LOC100525589 (Disintegrin and metalloproteinase domain-containing protein 20-like) in Sus scrofa

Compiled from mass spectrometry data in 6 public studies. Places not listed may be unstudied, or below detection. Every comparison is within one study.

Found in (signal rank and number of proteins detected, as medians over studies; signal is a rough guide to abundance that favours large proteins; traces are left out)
• sperm; #220 of 1700 (1 study)
• sperm; #360 of 1500 (2 studies, 240 to 490)

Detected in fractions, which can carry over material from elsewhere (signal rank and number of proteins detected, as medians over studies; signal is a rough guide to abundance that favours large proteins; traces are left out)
• seminal plasma, extracellular vesicles; #230 of 1700 (3 studies, 150 to 500)